## Mitochondrial Ribosomal Protein, Large (mrpl-38) in Caenorhabditis elegans

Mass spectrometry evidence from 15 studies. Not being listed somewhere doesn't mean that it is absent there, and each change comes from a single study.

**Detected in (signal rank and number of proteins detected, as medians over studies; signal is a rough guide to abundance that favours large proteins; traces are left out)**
  young adult: rank 1400 of 5200 (2 studies, 910 to 1900)
  whole organism: rank 1700 of 4500 (4 studies, 1400 to 1800)
  gonad: rank 1300 of 2500 (1 study)
  whole body: rank 2000 of 5100 (3 studies, 1800 to 2900)
  whole animal: rank 2100 of 5000 (3 studies, 1700 to 2900)
  larva: rank 1900 of 3300 (1 study)

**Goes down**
  insoluble fraction of lysate from non-synchronized hsp-17 deletion Caenorhabditis elegans heated at 37 °C | added Sip1 vs no added chaperone | 2-fold (n=4)
  whole adult Caenorhabditis elegans worms fed E. coli HT115 | adult day 12 vs adult day 2, both control RNAi | 1.6-fold (n=5)

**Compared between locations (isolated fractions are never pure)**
  Caenorhabditis elegans | gonad vs intestine, single-worm tissue | 6.7-fold higher (n=6)